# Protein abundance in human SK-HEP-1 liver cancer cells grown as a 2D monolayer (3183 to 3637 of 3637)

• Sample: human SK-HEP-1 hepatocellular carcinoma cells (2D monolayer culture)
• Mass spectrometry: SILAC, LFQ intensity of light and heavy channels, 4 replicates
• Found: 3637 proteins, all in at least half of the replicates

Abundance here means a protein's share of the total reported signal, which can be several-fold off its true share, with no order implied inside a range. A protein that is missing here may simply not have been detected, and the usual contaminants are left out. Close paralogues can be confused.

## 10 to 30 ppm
Alpha-aminoadipic semialdehyde synthase, mitochondrial (AASS); ATP-binding cassette sub-family F member 3 (ABCF3); Phosphatidylserine lipase ABHD16A (ABHD16A); Abl interactor 2 (ABI2); BRISC complex subunit Abraxas 2 (ABRAXAS2); Acyl-CoA dehydrogenase family member 10 (ACAD10); Acyl-coenzyme A thioesterase 8 (ACOT8); Long-chain-fatty-acid--CoA ligase 1 (ACSL1); Acetyl-coenzyme A synthetase 2-like, mitochondrial (ACSS1); Disintegrin and metalloproteinase domain-containing protein 17 (ADAM17); Disintegrin and metalloproteinase domain-containing protein 9 (ADAM9); Adhesion G protein-coupled receptor E5 (ADGRE5); Glycogen debranching enzyme (AGL); Type-1 angiotensin II receptor-associated protein (AGTRAP); A-kinase anchor protein 1, mitochondrial (AKAP1); A-kinase anchor protein 8 (AKAP8); A-kinase anchor protein 8-like (AKAP8L); Aldehyde dehydrogenase family 16 member A1 (ALDH16A1); Dolichyl-phosphate beta-glucosyltransferase (ALG5); N-acetylglucosamine-6-phosphate deacetylase (AMDHD2); Ankyrin repeat and KH domain-containing protein 1 (ANKHD1); Ankyrin repeat and MYND domain-containing protein 2 (ANKMY2); Anthrax toxin receptor 1 (ANTXR1); DNA dC->dU-editing enzyme APOBEC-3B (APOBEC3B).
DNA dC->dU-editing enzyme APOBEC-3F (APOBEC3F); MICOS complex subunit MIC27 (APOOL); Cysteine protease ATG4B (ATG4B); Autophagy protein 5 (ATG5); ATP synthase mitochondrial F1 complex assembly factor 2 (ATPAF2); Transcriptional regulator ATRX (ATRX); BAG family molecular chaperone regulator 3 (BAG3); Biogenesis of lysosome-related organelles complex 1 subunit 1 (BLOC1S1); Protein BRICK1 (BRK1); Ester hydrolase C11orf54 (C11orf54); Protein Njmu-R1 (C17orf75); Calcium-regulated heat-stable protein 1 (CARHSP1); F-actin-uncapping protein LRRC16A (CARMIL1); Coiled-coil domain-containing protein 137 (CCDC137); Coiled-coil domain-containing protein 43 (CCDC43); Coiled-coil domain-containing protein 50 (CCDC50); Mitochondrial potassium channel (CCDC51); Thyroid transcription factor 1-associated protein 26 (CCDC59); Coiled-coil domain-containing protein 80 (CCDC80); Coiled-coil domain-containing protein 90B, mitochondrial (CCDC90B); Cyclin-K (CCNK); Copper chaperone for superoxide dismutase (CCS); CD2 antigen cytoplasmic tail-binding protein 2 (CD2BP2); Translation initiation factor eIF2 assembly protein (CDC123).
CDC42 small effector protein 2 (CDC42SE2); Cyclin-dependent kinase 11B (CDK11B); Small ribosomal subunit protein mS37 (CHCHD1); Charged multivesicular body protein 3 (CHMP3); CCR4-NOT transcription complex subunit 11 (CNOT11); CCR4-NOT transcription complex subunit 3 (CNOT3); Coilin (COIL); COMM domain-containing protein 5 (COMMD5); Ubiquinone biosynthesis protein COQ9, mitochondrial (COQ9); Cleavage and polyadenylation specificity factor subunit 4 (CPSF4); Carnitine O-palmitoyltransferase 2, mitochondrial (CPT2); Casein kinase I isoform delta (CSNK1D/CSNK1E); Uncharacterized protein CXorf38 (CXorf38); Sterol 26-hydroxylase, mitochondrial (CYP27A1); Cytohesin-2 (CYTH2); Lariat debranching enzyme (DBR1); Protein DDI1 homolog 2 (DDI2); D-glutamate cyclase, mitochondrial (DGLUCY); Dehydrogenase/reductase SDR family member 4 (DHRS4); Probable ATP-dependent RNA helicase DHX37 (DHX37); Pre-mRNA-splicing factor ATP-dependent RNA helicase PRP16 (DHX38); Death-inducer obliterator 1 (DIDO1); Dipeptidyl peptidase 4 (DPP4); Dipeptidyl peptidase 2 (DPP7).
Desmoplakin (DSP); Dual specificity protein phosphatase 23 (DUSP23); Segment polarity protein dishevelled homolog DVL-2 (DVL2); Polycomb protein EED (EED); Egl nine homolog 1 (EGLN1); Eukaryotic translation initiation factor 4E type 2 (EIF4E2); Elongator complex protein 2 (ELP2); Endoglin (ENG); EGF domain-specific O-linked N-acetylglucosamine transferase (EOGT); Endoplasmic reticulum-Golgi intermediate compartment protein 3 (ERGIC3); Exosome complex component RRP46 (EXOSC5); rRNA-processing protein FCF1 homolog (FCF1); F-BAR domain only protein 2 (FCHO2); FAD synthase (FLAD1); Plasma alpha-L-fucosidase (FUCA2); Lysosomal alpha-glucosidase (GAA); Gem-associated protein 4 (GEMIN4); GMP reductase 2 (GMPR2); Bifunctional UDP-N-acetylglucosamine 2-epimerase/N-acetylmannosamine kinase (GNE); Glucosamine-6-phosphate deaminase 2 (GNPDA2); Golgin subfamily A member 5 (GOLGA5); Transcription initiation factor IIE subunit beta (GTF2E2); General transcription factor 3C polypeptide 1 (GTF3C1); General transcription factor 3C polypeptide 3 (GTF3C3).
PTB domain-containing engulfment adapter protein 1 (GULP1); Hydroxyacylglutathione hydrolase, mitochondrial (HAGH); Protein HGH1 homolog (HGH1); Hypoxia-inducible factor 1-alpha inhibitor (HIF1AN); Protein Hikeshi (HIKESHI); Protein Hook homolog 3 (HOOK3); Inosine-5'-monophosphate dehydrogenase 1 (IMPDH1); Integrator complex subunit 13 (INTS13); Integrator complex subunit 7 (INTS7); Lysine-specific demethylase 3B (KDM3B); Kinesin-like protein KIF1B (KIF1B); Kinesin-like protein KIF21A (KIF21A); Kinesin-like protein KIF3B (KIF3B); Chromosome-associated kinesin KIF4A (KIF4A/KIF4B); Kinesin light chain 2 (KLC2); Leucine--tRNA ligase, mitochondrial (LARS2); LYR motif-containing protein 4 (LYRM4); Mitogen-activated protein kinase kinase kinase kinase 5 (MAP4K5); MAP kinase-activated protein kinase 3 (MAPKAPK3); MARCKS-related protein (MARCKSL1); Microtubule-associated serine/threonine-protein kinase 3 (MAST3/MAST4); Midasin (MDN1); eEF1A lysine and N-terminal methyltransferase (METTL13); N(6)-adenosine-methyltransferase non-catalytic subunit METTL14 (METTL14).
Methylated-DNA--protein-cysteine methyltransferase (MGMT); [F-actin]-monooxygenase MICAL3 (MICAL3); MICOS complex subunit MIC13 (MICOS13); rRNA methyltransferase 1, mitochondrial (MRM1); Large ribosomal subunit protein mL51 (MRPL51); Small ribosomal subunit protein uS15m (MRPS15); Ribosome-recycling factor, mitochondrial (MRRF); Translation initiation factor IF-2, mitochondrial (MTIF2); Multivesicular body subunit 12A (MVB12A); Diphosphomevalonate decarboxylase (MVD); Interferon-induced GTP-binding protein Mx1 (MX1); c-Myc-binding protein (MYCBP); Alpha-N-acetylgalactosaminidase (NAGA); Condensin complex subunit 2 (NCAPH); NADH dehydrogenase [ubiquinone] 1 alpha subcomplex subunit 3 (NDUFA3); Nucleolar protein 9 (NOP9); Nurim (NRM); 5'-nucleotidase domain-containing protein 2 (NT5DC2); Cytosolic Fe-S cluster assembly factor NUBP2 (NUBP2); Bis(5'-nucleosyl)-tetraphosphatase [asymmetrical] (NUDT2); Diphosphoinositol polyphosphate phosphohydrolase 2 (NUDT4); Oxysterol-binding protein-related protein 3 (OSBPL3); Endoplasmic reticulum protein SC65 (P3H4); Serine/threonine-protein kinase PAK 4 (PAK4).
Pannexin-1 (PANX1); Propionyl-CoA carboxylase alpha chain, mitochondrial (PCCA); Pericentriolar material 1 protein (PCM1); PDZ and LIM domain protein 2 (PDLIM2); PHD finger protein 3 (PHF3); Pleckstrin homology-like domain family A member 1 (PHLDA1); Phosphatidylinositol 4-phosphate 3-kinase C2 domain-containing subunit alpha (PIK3C2A); Phosphoinositide 3-kinase regulatory subunit 4 (PIK3R4); Phosphatidylinositol 5-phosphate 4-kinase type-2 beta (PIP4K2B); Serine/threonine-protein kinase N2 (PKN2); Plakophilin-3 (PKP3); Protein O-glucosyltransferase 1 (POGLUT1); DNA-directed RNA polymerase I subunit RPA2 (POLR1B); DNA-directed RNA polymerase II subunit RPB7 (POLR2G); Periphilin-1 (PPHLN1); Protein phosphatase 1 regulatory subunit 21 (PPP1R21); Serine/threonine-protein phosphatase 2A 56 kDa regulatory subunit gamma isoform (PPP2R5C); Mitochondrial ribonuclease P catalytic subunit (PRORP); Pre-mRNA-splicing factor 38B (PRPF38B); Phosphatidylglycerophosphatase and protein-tyrosine phosphatase 1 (PTPMT1); Rab5 GDP/GTP exchange factor (RABGEF1); Ras GTPase-activating protein nGAP (RASAL2); Retinoblastoma-binding protein 5 (RBBP5); RNA-binding protein 33 (RBM33).
RNA-binding protein 7 (RBM7); RNA exonuclease 4 (REXO4); Replication factor C subunit 1 (RFC1); Mitochondrial Rho GTPase 1 (RHOT1); Telomere-associated protein RIF1 (RIF1); Required for meiotic nuclear division protein 1 homolog (RMND1); RING finger protein 214 (RNF214); E3 ubiquitin-protein ligase BRE1B (RNF40); Ribosomal protein S6 kinase alpha-1 (RPS6KA1); Regulatory-associated protein of mTOR (RPTOR); Remodeling and spacing factor 1 (RSF1); Protein transport protein Sec24B (SEC24B); Serpin B8 (SERPINB8); Sedoheptulokinase (SHPK); Sialate O-acetylesterase (SIAE); NAD-dependent protein deacylase sirtuin-5, mitochondrial (SIRT5); NAD-dependent protein deacylase sirtuin-6 (SIRT6); Solute carrier family 12 member 4 (SLC12A4); Mitochondrial carnitine/acylcarnitine carrier protein (SLC25A20); Long-chain fatty acid transport protein 4 (SLC27A4); Sodium-dependent multivitamin transporter (SLC5A6); Stromal membrane-associated protein 1 (SMAP1); Stromal membrane-associated protein 2 (SMAP2); Sorting nexin-17 (SNX17).
Sp110 nuclear body protein (SP110); Sperm-associated antigen 1 (SPAG1); Steroid receptor RNA activator 1 (SRA1); SLIT-ROBO Rho GTPase-activating protein 1 (SRGAP1); STE20/SPS1-related proline-alanine-rich protein kinase (STK39); E3 ubiquitin-protein ligase CHIP (STUB1); Surfeit locus protein 6 (SURF6); Polycomb protein SUZ12 (SUZ12); TBC1 domain family member 9B (TBC1D9B); Dimethyladenosine transferase 1, mitochondrial (TFB1M); Tuftelin-interacting protein 11 (TFIP11); Protein THEM6 (THEM6); Transmembrane 9 superfamily member 1 (TM9SF1); Transmembrane emp24 domain-containing protein 1 (TMED1); Transmembrane emp24 domain-containing protein 3 (TMED3); Transmembrane protein 201 (TMEM201); Torsin-1A (TOR1A); EKC/KEOPS complex subunit TPRKB (TPRKB); tRNA (guanine(10)-N(2))-methyltransferase TRMT11 (TRMT11); Pseudouridylate synthase TRUB1 (TRUB1); Gamma-tubulin complex component 2 (TUBGCP2); Ubiquitin-conjugating enzyme E2 G1 (UBE2G1); Ufm1-specific protease 2 (UFSP2); Regulator of nonsense transcripts 3B (UPF3B).
Ubiquitin carboxyl-terminal hydrolase 24 (USP24); Ubiquitin carboxyl-terminal hydrolase 34 (USP34); Vacuolar protein sorting-associated protein 26C (VPS26C); Vacuolar protein sorting-associated protein 51 homolog (VPS51); Vesicle transport through interaction with t-SNAREs homolog 1B (VTI1B); von Willebrand factor A domain-containing protein 8 (VWA8); Pre-mRNA-splicing regulator WTAP (WTAP); Pre-mRNA-splicing factor SYF1 (XAB2); E3 ubiquitin-protein ligase XIAP (XIAP); 5'-3' exoribonuclease 1 (XRN1); Xylulose kinase (XYLB); ATP-dependent zinc metalloprotease YME1L1 (YME1L1).

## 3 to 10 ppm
ATP-binding cassette sub-family C member 4 (ABCC4); Actin-binding LIM protein 3 (ABLIM3); Malonate--CoA ligase ACSF3, mitochondrial (ACSF3); Acyl-CoA synthetase short-chain family member 3, mitochondrial (ACSS3); Aminoacylase-1 (ACY1); A disintegrin and metalloproteinase with thrombospondin motifs 1 (ADAMTS1); Beta-adducin (ADD2); Actin filament-associated protein 1 (AFAP1); Protein argonaute-2 (AGO2); RAC-beta serine/threonine-protein kinase (AKT2); Aldehyde dehydrogenase 1A1 (ALDH1A1); Retinal dehydrogenase 2 (ALDH1A2); Aldehyde dehydrogenase, mitochondrial (ALDH2); Delta-1-pyrroline-5-carboxylate dehydrogenase, mitochondrial (ALDH4A1).
Methylmalonate-semialdehyde/malonate-semialdehyde dehydrogenase [acylating], mitochondrial (ALDH6A1); Ankyrin repeat domain-containing protein 17 (ANKRD17); AP-5 complex subunit zeta-1 (AP5Z1); ADP-ribosylation factor GTPase-activating protein 3 (ARFGAP3); Arfaptin-2 (ARFIP2); Rho GTPase-activating protein 10 (ARHGAP10); Rho GTPase-activating protein 12 (ARHGAP12); Armadillo repeat-containing protein 10 (ARMC10); Serine-protein kinase ATM (ATM); ATP synthase mitochondrial F1 complex assembly factor 1 (ATPAF1); 2-oxoisovalerate dehydrogenase subunit alpha, mitochondrial (BCKDHA); Beclin-1 (BECN1); Dual E2 ubiquitin-conjugating enzyme/E3 ubiquitin-protein ligase BIRC6 (BIRC6); BRCA1-associated protein (BRAP).
Bromodomain-containing protein 2 (BRD2); C2 domain-containing protein 5 (C2CD5); UPF0488 protein C8orf33 (C8orf33); Calcium/calmodulin-dependent protein kinase type 1 (CAMK1); Caspase-1 (CASP1); E3 ubiquitin-protein ligase CBL (CBL); Coiled-coil and C2 domain-containing protein 1B (CC2D1B); Cell division cycle protein 16 homolog (CDC16); Cell division cycle protein 23 homolog (CDC23); Pre-mRNA-processing factor 17 (CDC40); Cdc42 effector protein 1 (CDC42EP1); Cadherin-13 (CDH13); Cyclin-dependent kinase 17 (CDK17); Cyclin-dependent kinase 9 (CDK9).
Ceramide synthase 6 (CERS6); Centrin-2 (CETN2); Creatine kinase B-type (CKB); CXADR-like membrane protein (CLMP); Mitochondrial disaggregase (CLPB); Conserved oligomeric Golgi complex subunit 2 (COG2); Conserved oligomeric Golgi complex subunit 4 (COG4); Conserved oligomeric Golgi complex subunit 5 (COG5); Conserved oligomeric Golgi complex subunit 6 (COG6); Conserved oligomeric Golgi complex subunit 7 (COG7); Collagen alpha-1(XII) chain (COL12A1); Collagen alpha-2(IV) chain (COL4A2); Atypical kinase COQ8A, mitochondrial (COQ8A); Carboxypeptidase Q (CPQ).
Di-N-acetylchitobiase (CTBS); Collagen triple helix repeat-containing protein 1 (CTHRC1); Pro-cathepsin H (CTSH); Cytoplasmic tRNA 2-thiolation protein 2 (CTU2); Pre-mRNA-splicing factor CWC22 homolog (CWC22); Cytochrome b5 reductase 4 (CYB5R4); Cytochrome b-245 chaperone 1 (CYBC1); Lipoamide acyltransferase component of branched-chain alpha-keto acid dehydrogenase complex, mitochondrial (DBT); Discoidin, CUB and LCCL domain-containing protein 2 (DCBLD2); Deoxycytidine kinase (DCK); Probable ATP-dependent RNA helicase DDX20 (DDX20); ATP-dependent RNA helicase DDX55 (DDX55); Diacylglycerol kinase alpha (DGKA); Protein diaphanous homolog 3 (DIAPH3).
Dedicator of cytokinesis protein 4 (DOCK4); Dedicator of cytokinesis protein 5 (DOCK5); Zinc finger protein ubi-d4 (DPF2); Evolutionarily conserved signaling intermediate in Toll pathway, mitochondrial (ECSIT); EH domain-binding protein 1-like protein 1 (EHBP1L1); Eukaryotic translation initiation factor 4 gamma 3 (EIF4G3); Echinoderm microtubule-associated protein-like 3 (EML3); Endonuclease G, mitochondrial (ENDOG); Epoxide hydrolase 1 (EPHX1); FAS-associated death domain protein (FADD); Fatty acid desaturase 3 (FADS3); Soluble lamin-associated protein of 75 kDa (FAM169A); Phenylalanine--tRNA ligase, mitochondrial (FARS2); Fibrillin-2 (FBN2).
F-BAR and double SH3 domains protein 1 (FCHSD1); Fructosamine-3-kinase (FN3K); Fibronectin type-III domain-containing protein 3A (FNDC3A); Focadhesin (FOCAD); FYVE and coiled-coil domain-containing protein 1 (FYCO1); Growth arrest-specific protein 6 (GAS6); Glutamate--cysteine ligase catalytic subunit (GCLC); Growth/differentiation factor 15 (GDF15); GH3 domain-containing protein (GHDC); DNA replication complex GINS protein PSF1 (GINS1); Glycerol kinase (GK/GK3); Golgi apparatus protein 1 (GLG1); GPN-loop GTPase 1 (GPN1); General transcription factor IIH subunit 3 (GTF2H3).
HEAT repeat-containing protein 3 (HEATR3); HEAT repeat-containing protein 5B (HEATR5B); HEAT repeat-containing protein 6 (HEATR6); E3 ubiquitin-protein ligase HECTD1 (HECTD1); HLA class II histocompatibility antigen, DR alpha chain (HLA-DRA); BLOC-2 complex member HPS3 (HPS3); BLOC-2 complex member HPS5 (HPS5); Iron-sulfur cluster co-chaperone protein HscB (HSCB); Huntingtin (HTT); NF-kappa-B essential modulator (IKBKG); Integrator complex subunit 1 (INTS1); Integrator complex subunit 4 (INTS4); Integrator complex subunit 5 (INTS5); Importin-11 (IPO11).
Ras GTPase-activating-like protein IQGAP2 (IQGAP2); Intersectin-1 (ITSN1); Voltage-gated potassium channel subunit beta-2 (KCNAB2); Intermediate conductance calcium-activated potassium channel protein 4 (KCNN4); Trans-3-hydroxy-L-proline dehydratase (L3HYPDH); LanC-like protein 2 (LANCL2); Phosphatidate phosphatase LPIN1 (LPIN1); Leucine-rich repeat-containing protein 57 (LRRC57); Melanoma-associated antigen D1 (MAGED1); Mitogen-activated protein kinase 7 (MAPK7); Methionine--tRNA ligase, mitochondrial (MARS2); Methylcrotonoyl-CoA carboxylase subunit alpha, mitochondrial (MCCC1); Methyl-CpG-binding protein 2 (MECP2); Mediator of RNA polymerase II transcription subunit 15 (MED15).
Melanophilin (MLPH); DBH-like monooxygenase protein 1 (MOXD1); Myotubularin (MTM1); Myeloid differentiation primary response protein MyD88 (MYD88); N-alpha-acetyltransferase 35, NatC auxiliary subunit (NAA35); SH2/SH3 adapter protein NCK1 (NCK1); NADH dehydrogenase [ubiquinone] 1 alpha subcomplex subunit 11 (NDUFA11); Serine/threonine-protein kinase Nek7 (NEK7); Sialidase-1 (NEU1); Nucleoside diphosphate kinase homolog 7 (NME7); Nuclear pore membrane glycoprotein 210 (NUP210); Prolyl 3-hydroxylase OGFOD1 (OGFOD1); ORM1-like protein 3 (ORMDL3); Oxysterol-binding protein-related protein 1 (OSBPL1A).
Phosphatase and actin regulator 4 (PHACTR4); PITH domain-containing protein 1 (PITHD1); Perilipin-2 (PLIN2); Liprin-alpha-1 (PPFIA1); Peroxiredoxin-2 (PRDX2); PH and SEC7 domain-containing protein 3 (PSD3); Inactive tyrosine-protein kinase 7 (PTK7); Receptor-type tyrosine-protein phosphatase kappa (PTPRK); Sulfhydryl oxidase 2 (QSOX2); Ras-related protein Rab-7L1 (RAB29); RNA-binding protein 15 (RBM15); RNA-binding motif, single-stranded-interacting protein 1 (RBMS1); RNA-binding motif, single-stranded-interacting protein 2 (RBMS2); REST corepressor 1 (RCOR1).
Raftlin (RFTN1); Ras and Rab interactor 1 (RIN1); RAD50-interacting protein 1 (RINT1); Serine/threonine-protein kinase RIO2 (RIOK2); E3 ubiquitin-protein ligase RNF31 (RNF31); RNA polymerase II-associated protein 1 (RPAP1); Mitochondrial mRNA pseudouridine synthase RPUSD3 (RPUSD3); RING finger and SPRY domain-containing protein 1 (RSPRY1); Rhotekin (RTKN); Runt-related transcription factor 2 (RUNX2); NAD(+) hydrolase SARM1 (SARM1); Small EDRK-rich factor 2 (SERF2); Secreted frizzled-related protein 1 (SFRP1); Sodium bicarbonate cotransporter 3 (SLC4A7).
Nonsense-mediated mRNA decay factor SMG9 (SMG9); Histone-lysine N-methyltransferase SMYD3 (SMYD3); Sorting nexin-33 (SNX33); Proto-oncogene tyrosine-protein kinase Src (SRC); SLIT-ROBO Rho GTPase-activating protein 2 (SRGAP2); Nesprin-3 (SYNE3); Synaptopodin (SYNPO); TBC1 domain family member 10A (TBC1D10A); Tubulin-specific chaperone C (TBCC); Transcription factor E3 (TFE3); Transforming growth factor beta-1 proprotein (TGFB1); Transforming growth factor beta-1-induced transcript 1 protein (TGFB1I1); Acyl-coenzyme A thioesterase THEM4 (THEM4); Probable tRNA(His) guanylyltransferase (THG1L).
tRNA (guanine(6)-N(2))-methyltransferase THUMP3 (THUMPD3); Transmembrane 7 superfamily member 3 (TM7SF3); Transmembrane protein 160 (TMEM160); Target of EGR1 protein 1 (TOE1); Translocating chain-associated membrane protein 2 (TRAM2); E3 ubiquitin-protein ligase TRIM56 (TRIM56); Tetratricopeptide repeat protein 4 (TTC4); Gamma-tubulin complex component 3 (TUBGCP3); Thioredoxin reductase 2, mitochondrial (TXNRD2); Ubiquitin-associated domain-containing protein 2 (UBAC2); E3 ubiquitin-protein ligase UBR2 (UBR2); E3 ubiquitin-protein ligase UBR5 (UBR5); Unhealthy ribosome biogenesis protein 2 homolog (URB2); Ubiquitin carboxyl-terminal hydrolase 8 (USP8).
Deubiquitinating protein VCPIP1 (VCPIP1); Vam6/Vps39-like protein (VPS39); Syndetin (VPS50); Protein Wnt-5b (WNT5B); Protein YIPF6 (YIPF6); 3'-5' RNA helicase YTHDC2 (YTHDC2); Zinc finger C3HC-type protein 1 (ZC3HC1); Zinc finger MYM-type protein 3 (ZMYM3).

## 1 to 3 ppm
Long-chain-fatty-acid--CoA ligase 5 (ACSL5); Actin-related protein 5 (ACTR5); Annexin A3 (ANXA3); Apolipoprotein E (APOE); Argininosuccinate synthase (ASS1); Complement C4-B (C4B); Dehydrogenase/reductase SDR family member 2, mitochondrial (DHRS2); Peroxisomal bifunctional enzyme (EHHADH); Galactose mutarotase (GALM); GDH/6PGL endoplasmic bifunctional protein (H6PD); Nucleotidyltransferase MB21D2 (MB21D2); Phosphatidylinositol-3,5-bisphosphate 3-phosphatase MTMR14 (MTMR14); Pyruvate carboxylase, mitochondrial (PC); Peroxisomal trans-2-enoyl-CoA reductase (PECR); Retrotransposon-derived protein PEG10 (PEG10); Retinoic acid receptor RXR-beta (RXRB/RXRA); Long-chain fatty acid transport protein 2 (SLC27A2); Beta-1-syntrophin (SNTB1); Thiol S-methyltransferase TMT1B (TMT1B); Tetratricopeptide repeat protein 38 (TTC38).

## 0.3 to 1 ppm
Guanidino acid hydrolase, mitochondrial (AGMAT); Serine protease 23 (PRSS23).

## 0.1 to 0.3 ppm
Complement C3 (C3).